**Txnrd2 Thioredoxin reductase 2, mitochondrial, Rattus norvegicus**

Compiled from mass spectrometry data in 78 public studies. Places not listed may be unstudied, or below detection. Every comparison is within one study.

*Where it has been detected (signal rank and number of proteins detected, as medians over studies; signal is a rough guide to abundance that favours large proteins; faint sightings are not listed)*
• left ventricle; no. 310 of 5400 (1 study)
• right ventricle; no. 350 of 5300 (1 study)
• right atrium; no. 490 of 5700 (1 study)
• left atrium; no. 560 of 5600 (1 study)
• heart; no. 520 of 2100 (13 studies, middle half 380 to 740)
• kidney tubules; no. 910 of 5900 (1 study)
• heart left ventricle; no. 680 of 3300 (5 studies, 410 to 860)
• intestinal fluid; no. 260 of 480 (1 study)
• atrial cardiomyocytes; no. 1000 of 4400 (1 study)
• heart ventricle; no. 740 of 2100 (1 study)
• R28 cells; no. 1100 of 4200 (1 study)
• liver; no. 1000 of 3300 (13 studies, middle half 940 to 1100)
• glomerulus; no. 1500 of 6200 (1 study)
• muscle; no. 730 of 1400 (1 study)
• primary hepatocytes; no. 950 of 2200 (1 study)
• spinal dorsal horn; no. 860 of 1700 (1 study)
• lateral septum; no. 1300 of 3800 (1 study)
• kidney; no. 1300 of 4000 (6 studies, 710 to 1700)
• INS-1 cells; no. 1700 of 5000 (1 study)
• prostate; no. 1500 of 3900 (1 study)
• spinal cord; no. 1800 of 5500 (4 studies, 1500 to 3100)
• nucleus accumbens; no. 2000 of 5900 (2 studies, 1400 to 2500)
• Sertoli cells; no. 1800 of 4400 (1 study)
• skeletal muscle; no. 1400 of 2600 (2 studies, 620 to 2100)
• frontal cortex; no. 2100 of 5800 (2 studies, 1600 to 2600)
• neocortex; no. 1600 of 3300 (1 study)
• neurointermediate lobe of pituitary; no. 2500 of 7400 (2 studies, 2400 to 2500)
• spermatocytes; no. 1900 of 4300 (1 study)
• spermatids; no. 1900 of 4200 (1 study)
• bone marrow mesenchymal stromal cells; no. 2600 of 7300 (1 study)
• medial prefrontal cortex; no. 2100 of 4500 (1 study)
• NR8383 cells; no. 2400 of 6000 (1 study)
• INS-1E cells; no. 3200 of 10000 (1 study)
• hippocampus; no. 2200 of 4600 (8 studies, middle half 2000 to 2500)
• brain; no. 1900 of 3400 (4 studies, 1000 to 3000)
• cardiomyocytes; no. 2200 of 4200 (2 studies, 1800 to 2500)
• lung; no. 2700 of 6400 (2 studies, 1800 to 3600)
• medial amygdala; no. 2300 of 4500 (1 study)
• submandibular gland; no. 2400 of 4700 (1 study)
• cortical neurons; no. 2400 of 4700 (1 study)
• testis; no. 1900 of 2900 (3 studies, 1500 to 2300)
• INS-1 832/13 cells; no. 2100 of 3200 (1 study)
• oligodendrocyte precursor cells; no. 2300 of 3400 (1 study)
• cultured neuronal cells; no. 3200 of 6300 (1 study)
• cerebellum molecular layer; no. 3000 of 5100 (1 study)
• thymus; no. 2700 of 3800 (1 study)
• primitive heart tube; no. 4500 of 7100 (1 study)
• heart primordium; no. 4900 of 7200 (1 study)

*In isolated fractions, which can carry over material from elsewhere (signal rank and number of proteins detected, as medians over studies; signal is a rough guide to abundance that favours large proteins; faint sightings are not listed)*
• INS-1E cells, membranes; no. 1700 of 9300 (1 study)

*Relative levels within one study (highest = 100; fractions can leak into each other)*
• left ventricle 100, right ventricle 81, right atrium 45, left atrium 33
• heart 100, kidney 45, liver 43, skeletal muscle 40, down to spleen 5
• kidney 100, testis 37, skeletal muscle 35, lung 13
• angiotumoroids 100, microvascular fragment spheroids 80, tumor cell spheroids 48
• fractions of INS-1E cells: membranes 100, whole 45, nucleus 8

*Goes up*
• angiotumoroid (tumor cells plus microvascular fragments) vs tumor cell spheroid, in angiotumoroids of primary rat breast tumor cells co-cultured with adipose-derived microvascular fragments in low-attachment culture vs spheroids of primary rat breast tumor cells grown in low-attachment culture: 2× (n=4)
• 7-day myotubes vs undifferentiated myoblasts, in membrane-enriched fraction of rat L6 myoblast cell line differentiated into myotubes: 2.3× (n=3)

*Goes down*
• myocardial infarction vs sham operation, 15 days after operation, in heart tissue of rats: 1.5× (n=3)
• pregnancy (day 18 of gestation) vs non-pregnant, in liver of adult female Wistar rats: 1.6× (n=7)
• Tbx18 transduction vs GFP transduction, in neonatal rat ventricular myocytes in culture: 1.4× (n=5)

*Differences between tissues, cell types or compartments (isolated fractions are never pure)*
• membrane fraction vs total lysate, in Rattus norvegicus INS-1E cells: 1.8× higher (n=3)
• nucleus vs total lysate, in Rattus norvegicus INS-1E cells: 4.7× lower (n=3)
• kidney vs lung, in Rattus norvegicus: 9.1× higher (n=8, technical repeats)
• left atrium vs left ventricle, in heart tissue of rats: 2.9× lower (n=3)
• lung vs kidney, in Rattus norvegicus: 8× lower (n=4)
• right atrium vs right ventricle, in heart tissue of rats: 1.8× lower (n=3)
• skeletal muscle vs heart, in Rattus norvegicus: 2.1× lower (n=8, technical repeats)
• leg muscle vs kidney, in Rattus norvegicus: 2.6× lower (n=4)
• testis vs liver, both fresh frozen, in Rattus norvegicus: 3.2× lower (n=4)
• testis vs kidney, in Rattus norvegicus: 2.6× lower (n=4)